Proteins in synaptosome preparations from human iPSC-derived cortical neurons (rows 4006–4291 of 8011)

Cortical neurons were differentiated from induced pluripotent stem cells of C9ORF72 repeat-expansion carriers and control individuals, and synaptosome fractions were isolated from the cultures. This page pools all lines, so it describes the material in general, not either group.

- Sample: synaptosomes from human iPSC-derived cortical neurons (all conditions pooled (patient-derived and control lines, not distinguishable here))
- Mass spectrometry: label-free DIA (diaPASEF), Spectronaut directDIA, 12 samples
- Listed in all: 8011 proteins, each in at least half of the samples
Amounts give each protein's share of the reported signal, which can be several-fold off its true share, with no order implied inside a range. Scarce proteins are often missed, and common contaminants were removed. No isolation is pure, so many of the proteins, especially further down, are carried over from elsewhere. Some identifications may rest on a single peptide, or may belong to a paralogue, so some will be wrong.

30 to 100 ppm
symbol	protein	annotated in
ABLIM3	Actin-binding LIM protein 3	cytoplasm
ACAD10	Acyl-CoA dehydrogenase family member 10	
ACVR2A	Activin receptor type-2A	cell membrane
ADISSP	Adipose-secreted signaling protein	secreted
AKAP1	A-kinase anchor protein 1, mitochondrial	mitochondrion
AKAP9	A-kinase anchor protein 9	Golgi and cytoplasm
ALG5	Dolichyl-phosphate beta-glucosyltransferase	endoplasmic reticulum
ALG6	Dolichyl pyrophosphate Man9GlcNAc2 alpha-1,3-glucosyltransferase	endoplasmic reticulum
ALKBH4	Alpha-ketoglutarate-dependent dioxygenase alkB homolog 4	cytoplasm and nucleus
ALS2	Alsin	
AMZ2	Archaemetzincin-2	
ANXA11	Annexin A11	cytoplasm and melanosome
ARFGEF2	Brefeldin A-inhibited guanine nucleotide-exchange protein 2	cytoplasm and membrane
ARHGAP33	Rho GTPase-activating protein 33	
ARID4A	AT-rich interactive domain-containing protein 4A	nucleus
ARK2N	Protein ARK2N	nucleus
ARPC1B	Actin-related protein 2/3 complex subunit 1B	cytoplasm and cytoskeleton
ATF7IP2	Activating transcription factor 7-interacting protein 2	nucleus
ATG3	Ubiquitin-like-conjugating enzyme ATG3	cytoplasm
ATP13A2	Polyamine-transporting ATPase 13A2	lysosome and late endosome membrane
AUTS2	Autism susceptibility gene 2 protein	nucleus and cytoplasm
AZGP1	Zinc-alpha-2-glycoprotein	secreted
BAG2	BAG family molecular chaperone regulator 2	
BMP2K	BMP-2-inducible protein kinase	nucleus
BPGM	Bisphosphoglycerate mutase	
BRD9	Bromodomain-containing protein 9	nucleus
BRIX1	Ribosome biogenesis protein BRX1 homolog	nucleus and nucleolus
C9orf72	Guanine nucleotide exchange factor C9orf72	cytoplasm and nucleus
CABLES2	CDK5 and ABL1 enzyme substrate 2	
CACNG8	Voltage-dependent calcium channel gamma-8 subunit	cell membrane and postsynaptic density membrane
CBX8	Chromobox protein homolog 8	nucleus
CCDC97	Coiled-coil domain-containing protein 97	nucleus
CD276	CD276 antigen	membrane
CDC23	Cell division cycle protein 23 homolog	
CDC42EP1	Cdc42 effector protein 1	endomembrane system and cytoplasm
CDK2	Cyclin-dependent kinase 2	cytoplasm and cytoskeleton
CEMIP2	Cell surface hyaluronidase CEMIP2	cell membrane
CHKB	Choline/ethanolamine kinase	
CHN1	N-chimaerin	
CHRDL1	Chordin-like protein 1	secreted
CHURC1	Protein Churchill	
CLGN	Calmegin	endoplasmic reticulum
CLUH	Clustered mitochondria protein homolog	cytoplasm and cytoplasmic granule
CNNM2	Metal transporter CNNM2	cell membrane
CNTN2	Contactin-2	cell membrane
COG7	Conserved oligomeric Golgi complex subunit 7	Golgi
COG8	Conserved oligomeric Golgi complex subunit 8	Golgi
COMMD2	COMM domain-containing protein 2	cytoplasm
COMMD6	COMM domain-containing protein 6	nucleus and cytoplasm
COMMD9	COMM domain-containing protein 9	nucleus and cytoplasmic vesicle
COQ8B	Atypical kinase COQ8B, mitochondrial	mitochondrion and cytoplasm
CRIPT	Cysteine-rich PDZ-binding protein	cytoplasm and synapse
CSTF2	Cleavage stimulation factor subunit 2	nucleus
CWC27	Spliceosome-associated protein CWC27 homolog	nucleus
DAPK1	Death-associated protein kinase 1	cytoplasm and cytoskeleton
DDX20	Probable ATP-dependent RNA helicase DDX20	cytoplasm and nucleus
DDX3Y	ATP-dependent RNA helicase DDX3Y	cytoplasm and nucleus
DECR2	Peroxisomal 2,4-dienoyl-CoA reductase [(3E)-enoyl-CoA-producing]	peroxisome
DIABLO	Diablo IAP-binding mitochondrial protein	mitochondrion and cytoplasm
DNAJB5	DnaJ homolog subfamily B member 5	
DNAJB6	DnaJ homolog subfamily B member 6	cytoplasm and perinuclear region
DNAJC17	DnaJ homolog subfamily C member 17	cytoplasm and nucleus
DRAP1	Dr1-associated corepressor	nucleus
DUSP3	Dual specificity protein phosphatase 3	nucleus and cytoplasm
DYNLT3	Dynein light chain Tctex-type 3	nucleus and cytoplasm
EIF2B1	Translation initiation factor eIF2B subunit alpha	cytoplasm and cytosol
EIF2B2	Translation initiation factor eIF2B subunit beta	cytoplasm and cytosol
ELFN1	Protein ELFN1	membrane and cell projection
ERBIN	Erbin	cell junction and hemidesmosome
ERG28	Ergosterol biosynthetic protein 28 homolog	endoplasmic reticulum
ERGIC3	Endoplasmic reticulum-Golgi intermediate compartment protein 3	endoplasmic reticulum and Golgi
ERMP1	Endoplasmic reticulum metallopeptidase 1	endoplasmic reticulum
EXTL2	Exostosin-like 2	endoplasmic reticulum and secreted
F8A1	40-kDa huntingtin-associated protein	cytoplasm and nucleus
FAM110A	Protein FAM110A	cytoplasm and cytoskeleton
FAM114A2	Protein FAM114A2	
FAM120C	Constitutive coactivator of PPAR-gamma-like protein 2	
FAM136A	Protein FAM136A	
FBXL18	F-box/LRR-repeat protein 18	
FCHO2	F-BAR domain only protein 2	membrane and clathrin-coated pit
FLRT2	Leucine-rich repeat transmembrane protein FLRT2	cell membrane and endoplasmic reticulum
FRMD5	FERM domain-containing protein 5	membrane and cell junction
FXYD6	FXYD domain-containing ion transport regulator 6	cell membrane
GABRG2	Gamma-aminobutyric acid receptor subunit gamma-2	postsynaptic cell membrane and cell membrane
GALNS	N-acetylgalactosamine-6-sulfatase	lysosome
GALNT1	Polypeptide N-acetylgalactosaminyltransferase 1	Golgi and secreted
GIT2	ARF GTPase-activating protein GIT2	
GLCE	D-glucuronyl C5-epimerase	Golgi
GNB1L	Guanine nucleotide-binding protein subunit beta-like protein 1	cytoplasm and nucleus
GOLGB1	Golgin subfamily B member 1	Golgi
GOLPH3L	Golgi phosphoprotein 3-like	Golgi
GPATCH11	G patch domain-containing protein 11	chromosome and centromere
GRIP1	Glutamate receptor-interacting protein 1	cytoplasmic vesicle and perikaryon
GUF1	Translation factor GUF1, mitochondrial	mitochondrion
HEXIM2	Protein HEXIM2	nucleus
HMGN2	Non-histone chromosomal protein HMG-17	nucleus and cytoplasm
HOMER2	Homer protein homolog 2	cytoplasm and cell membrane
HYCC1	Hyccin	cytoplasm and cytosol
IK	Protein Red	nucleus and nucleoplasm
ITCH	E3 ubiquitin-protein ligase Itchy homolog	cell membrane and cytoplasm
ITSN2	Intersectin-2	cytoplasm
JTB	Protein JTB	membrane and mitochondrion
KALRN	Kalirin	cytoplasm and cytoskeleton
KBTBD7	Kelch repeat and BTB domain-containing protein 7	cytoplasm and nucleus
KDM3B	Lysine-specific demethylase 3B	nucleus
KIRREL1	Kin of IRRE-like protein 1	cell membrane
KLF12	Krueppel-like factor 12	nucleus
KLHL25	Kelch-like protein 25	
KXD1	KxDL motif-containing protein 1	lysosome
L3HYPDH	Trans-3-hydroxy-L-proline dehydratase	
LAS1L	Ribosomal biogenesis protein LAS1L	nucleus and nucleolus
LDLR	Low-density lipoprotein receptor	cell membrane and membrane
LIG3	DNA ligase 3	mitochondrion and nucleus
LPAR2	Lysophosphatidic acid receptor 2	cell surface and cell membrane
LPL	Lipoprotein lipase	cell membrane and secreted
LRCH1	Leucine-rich repeat and calponin homology domain-containing protein 1	cytoplasm
LSG1	Large subunit GTPase 1 homolog	cytoplasm and endoplasmic reticulum
LSM3	U6 snRNA-associated Sm-like protein LSm3	nucleus
LTBP1	Latent-transforming growth factor beta-binding protein 1	secreted and extracellular space
MAN2C1	Alpha-mannosidase 2C1	cytoplasm
MCM7	DNA replication licensing factor MCM7	nucleus and chromosome
MDGA1	MAM domain-containing glycosylphosphatidylinositol anchor protein 1	cell membrane
MED30	Mediator of RNA polymerase II transcription subunit 30	nucleus
MEMO1	Protein MEMO1	
MPG	DNA-3-methyladenine glycosylase	cytoplasm and mitochondrion
MPPE1	Metallophosphoesterase 1	endoplasmic reticulum
MROH1	Maestro heat-like repeat-containing protein family member 1	lysosome
MRPL1	Large ribosomal subunit protein uL1m	mitochondrion
MRPL18	Large ribosomal subunit protein uL18m	mitochondrion
MRPL4	Large ribosomal subunit protein uL4m	mitochondrion
MRTFA	Myocardin-related transcription factor A	cytoplasm and nucleus
MSH2	DNA mismatch repair protein Msh2	nucleus and chromosome
MSH6	DNA mismatch repair protein Msh6	nucleus and chromosome
MSI1	RNA-binding protein Musashi homolog 1	cytoplasm and nucleus
MT-ND4	NADH-ubiquinone oxidoreductase chain 4	mitochondrion
MTARC2	Mitochondrial amidoxime reducing component 2	mitochondrion and peroxisome
MTHFD2	Bifunctional methylenetetrahydrofolate dehydrogenase/cyclohydrolase, mitochondrial	mitochondrion
MTMR3	Phosphatidylinositol-3,5-bisphosphate 3-phosphatase MTMR3	cytoplasm and cytosol
MVB12A	Multivesicular body subunit 12A	cytoplasm and nucleus
NCAPD2	Condensin complex subunit 1	nucleus and cytoplasm
NDUFAB1	Acyl carrier protein, mitochondrial	mitochondrion
NDUFAF5	Arginine-hydroxylase NDUFAF5, mitochondrial	mitochondrion
NDUFB8	NADH dehydrogenase [ubiquinone] 1 beta subcomplex subunit 8, mitochondrial	mitochondrion
NECAP2	Adaptin ear-binding coat-associated protein 2	cytoplasmic vesicle and clathrin-coated vesicle membrane
NF1	Neurofibromin	nucleus and nucleolus
NGRN	Neugrin	nucleus and secreted
NOP56	Nucleolar protein 56	nucleus and nucleolus
NT5C	5'(3')-deoxyribonucleotidase, cytosolic type	cytoplasm
NTRK3	NT-3 growth factor receptor	membrane
NUBP1	Cytosolic Fe-S cluster assembly factor NUBP1	cytoplasm and nucleus
NUBP2	Cytosolic Fe-S cluster assembly factor NUBP2	nucleus and cytoplasm
NUDT2	Bis(5'-nucleosyl)-tetraphosphatase [asymmetrical]	
NUP107	Nuclear pore complex protein Nup107	nucleus and nuclear pore complex
NUP37	Nucleoporin Nup37	chromosome and centromere
NUP62	Nuclear pore glycoprotein p62	nucleus and nuclear pore complex
OCIAD2	OCIA domain-containing protein 2	endosome and mitochondrion
OCRL	Inositol polyphosphate 5-phosphatase OCRL	cytoplasmic vesicle and phagosome membrane
OPTN	Optineurin	cytoplasm and perinuclear region
OSBPL1A	Oxysterol-binding protein-related protein 1	late endosome
OSCP1	Protein OSCP1	basal cell membrane
PAN2	PAN2-PAN3 deadenylation complex catalytic subunit PAN2	cytoplasm and p-body
PAPSS1	Bifunctional 3'-phosphoadenosine 5'-phosphosulfate synthase 1	
PARD3B	Partitioning defective 3 homolog B	endomembrane system and cell junction
PARD6B	Partitioning defective 6 homolog beta	cytoplasm and cell membrane
PCYT1A	Choline-phosphate cytidylyltransferase A	cytoplasm and cytosol
PELO	Protein pelota homolog	cytoplasm
PEX13	Peroxisomal membrane protein PEX13	peroxisome
PFKFB2	6-phosphofructo-2-kinase/fructose-2,6-bisphosphatase 2	
PLXND1	Plexin-D1	cell membrane and cell projection
PML	Protein PML	nucleus and nucleoplasm
PNPLA6	Patatin-like phospholipase domain-containing protein 6	endoplasmic reticulum
POGLUT3	Protein O-glucosyltransferase 3	endoplasmic reticulum
POLR2M	DNA-directed RNA polymerase II subunit GRINL1A	nucleus
PPP1R11	E3 ubiquitin-protein ligase PPP1R11	
PPP1R16A	Protein phosphatase 1 regulatory subunit 16A	cell membrane
PPP2R2B	Serine/threonine-protein phosphatase 2A 55 kDa regulatory subunit B beta isoform	cytoplasm and cytoskeleton
PRCC	Proline-rich protein PRCC	nucleus
PRKD2	Serine/threonine-protein kinase D2	cytoplasm and cell membrane
PRMT1	Protein arginine N-methyltransferase 1	nucleus and nucleoplasm
PRPF18	Pre-mRNA-splicing factor 18	nucleus
PRPF4	U4/U6 small nuclear ribonucleoprotein Prp4	nucleus
PRPF6	Pre-mRNA-processing factor 6	nucleus and nucleoplasm
PTEN	Phosphatidylinositol 3,4,5-trisphosphate 3-phosphatase and dual-specificity protein phosphatase PTEN	cytoplasm and nucleus
PTMA	Prothymosin alpha	nucleus
PTP4A1	Protein tyrosine phosphatase type IVA 1	cell membrane and early endosome
PTPRG	Receptor-type tyrosine-protein phosphatase gamma	membrane
PUS1	Pseudouridylate synthase 1 homolog	mitochondrion and nucleus
R3HCC1	R3H and coiled-coil domain-containing protein 1	
RAB9B	Ras-related protein Rab-9B	cell membrane and cytoplasmic vesicle
RABGAP1L	Rab GTPase-activating protein 1-like, isoform 10	
RALBP1	RalA-binding protein 1	cell membrane and cytoplasm
RANBP2	E3 SUMO-protein ligase RanBP2	nucleus and nuclear pore complex
RBKS	Ribokinase	cytoplasm and nucleus
REM2	GTP-binding protein REM 2	cell membrane
RIMOC1	RAB7A-interacting MON1-CCZ1 complex subunit 1	cytoplasm and cytosol
RNF220	E3 ubiquitin-protein ligase RNF220	cytoplasm and nucleus
RPS6KA2	Ribosomal protein S6 kinase alpha-2	nucleus and cytoplasm
RRM2B	Ribonucleoside-diphosphate reductase subunit M2 B	cytoplasm and nucleus
RRS1	Ribosome biogenesis regulatory protein homolog	nucleus and nucleolus
RWDD4	RWD domain-containing protein 4	
S1PR1	Sphingosine 1-phosphate receptor 1	cell membrane and endosome
SAMD15	Sterile alpha motif domain-containing protein 15	
SAMD8	Sphingomyelin synthase-related protein 1	endoplasmic reticulum
SCO2	Protein SCO2 homolog, mitochondrial	mitochondrion
SELENOS	Selenoprotein S	endoplasmic reticulum and cytoplasm
SEMA4G	Semaphorin-4G	cell membrane
SEMA6D	Semaphorin-6D	cell membrane and cytoplasm
SENP3	Sentrin-specific protease 3	nucleus and nucleolus
SEPTIN10	Septin-10	cytoplasm and cytoskeleton
SETMAR	Histone-lysine N-methyltransferase SETMAR	nucleus and chromosome
SFN	14-3-3 protein sigma	cytoplasm and nucleus
SGSH	N-sulphoglucosamine sulphohydrolase	lysosome
SH3RF3	E3 ubiquitin-protein ligase SH3RF3	
SKIC3	Superkiller complex protein 3	cytoplasm and nucleus
SLAIN1	SLAIN motif-containing protein 1	cytoplasm and cytoskeleton
SLC12A5	Solute carrier family 12 member 5	cell membrane and cell projection
SLC12A9	Solute carrier family 12 member 9	cell membrane and lysosome
SLC22A17	Solute carrier family 22 member 17	cell membrane and vacuole
SLC35B2	Adenosine 3'-phospho 5'-phosphosulfate transporter 1	Golgi
SLC35F6	Solute carrier family 35 member F6	mitochondrion and lysosome
SLC38A7	Sodium-coupled neutral amino acid transporter 7	lysosome and cell projection
SLC6A8	Sodium- and chloride-dependent creatine transporter 1	cell membrane and apical cell membrane
SMAD2	Mothers against decapentaplegic homolog 2	cytoplasm and nucleus
SNRNP27	U4/U6.U5 small nuclear ribonucleoprotein 27 kDa protein	nucleus
SNTB2	Beta-2-syntrophin	membrane and cytoplasmic vesicle
SOS1	Son of sevenless homolog 1	
SPATA20	Spermatogenesis-associated protein 20	secreted
SPATS2	Spermatogenesis-associated serine-rich protein 2	cytoplasm
SPG11	Spatacsin	cytoplasm and cytosol
STIM2	Stromal interaction molecule 2	endoplasmic reticulum
STOX2	Storkhead-box protein 2	
STX4	Syntaxin-4	cell membrane and cell projection
STXBP6	Syntaxin-binding protein 6	cytoplasm and membrane
SULT4A1	Sulfotransferase 4A1	cytoplasm
SUMO1	Small ubiquitin-related modifier 1	nucleus and cytoplasm
SUPT5H	Transcription elongation factor SPT5	nucleus
SYNE1	Nesprin-1	nucleus and cytoplasm
SYNE2	Nesprin-2	nucleus and sarcoplasmic reticulum membrane
SYT7	Synaptotagmin-7	cell membrane and presynaptic cell membrane
TAF4	Transcription initiation factor TFIID subunit 4	nucleus
TAF7	Transcription initiation factor TFIID subunit 7	nucleus
TAMM41	Phosphatidate cytidylyltransferase, mitochondrial	mitochondrion
TASOR	Protein TASOR	nucleus and chromosome
TBC1D12	TBC1 domain family member 12	endosome
TDRD3	Tudor domain-containing protein 3	cytoplasm and nucleus
TIMM22	Mitochondrial import inner membrane translocase subunit Tim22	mitochondrion
TLCD3B	Ceramide synthase	Golgi and endoplasmic reticulum
TLE2	Transducin-like enhancer protein 2	nucleus
TLE3	Transducin-like enhancer protein 3	nucleus
TLE5	TLE family member 5	nucleus
TMCC2	Transmembrane and coiled-coil domains protein 2	endoplasmic reticulum
TMED8	Protein TMED8	
TMEM145	Transmembrane protein 145	membrane
TMEM67	Meckelin	cell membrane and endoplasmic reticulum
TMX2	Thioredoxin-related transmembrane protein 2	endoplasmic reticulum and mitochondrion
TOP2B	DNA topoisomerase 2-beta	nucleus and nucleolus
TOR1A	Torsin-1A	endoplasmic reticulum and nucleus
TPRG1L	Tumor protein p63-regulated gene 1-like protein	cytoplasmic vesicle and secretory vesicle
TRAPPC11	Trafficking protein particle complex subunit 11	Golgi
TRAPPC9	Trafficking protein particle complex subunit 9	Golgi and endoplasmic reticulum
TRMT11	tRNA (guanine(10)-N(2))-methyltransferase TRMT11	cytoplasm
TSC22D2	TSC22 domain family protein 2	
TSPAN14	Tetraspanin-14	cell membrane
TSPAN3	Tetraspanin-3	membrane
TXNDC12	Thioredoxin domain-containing protein 12	endoplasmic reticulum
TXNDC9	Thioredoxin domain-containing protein 9	cytoplasm and nucleus
UBE2A	Ubiquitin-conjugating enzyme E2 A	late endosome and lysosome
UBE2F	NEDD8-conjugating enzyme UBE2F	
UBP1	Upstream-binding protein 1	nucleus
UBTD1	Ubiquitin domain-containing protein 1	
UCHL3	Ubiquitin carboxyl-terminal hydrolase isozyme L3	cytoplasm
USP4	Ubiquitin carboxyl-terminal hydrolase 4	cytoplasm and nucleus
VMA22	Vacuolar ATPase assembly protein VMA22	endosome and lysosome
VPS13C	Intermembrane lipid transfer protein VPS13C	mitochondrion and lipid droplet
VPS37D	Vacuolar protein sorting-associated protein 37D	late endosome membrane
VPS52	Vacuolar protein sorting-associated protein 52 homolog	Golgi and endosome membrane
WASHC5	WASH complex subunit 5	cytoplasm and cytosol
WDR11	WD repeat-containing protein 11	cytoplasm and cytoskeleton
WDR54	WD repeat-containing protein 54	vesicle and cytoplasm
WDR81	WD repeat-containing protein 81	early endosome membrane and late endosome membrane
WNK3	Serine/threonine-protein kinase WNK3	cytoplasm
WRAP53	Telomerase Cajal body protein 1	nucleus and cajal body
WWC1	Protein KIBRA	cytoplasm and perinuclear region
WWP2	NEDD4-like E3 ubiquitin-protein ligase WWP2	nucleus
ZFYVE19	Abscission/NoCut checkpoint regulator	cytoplasm and cytoskeleton
ZNF8	Zinc finger protein 8	nucleus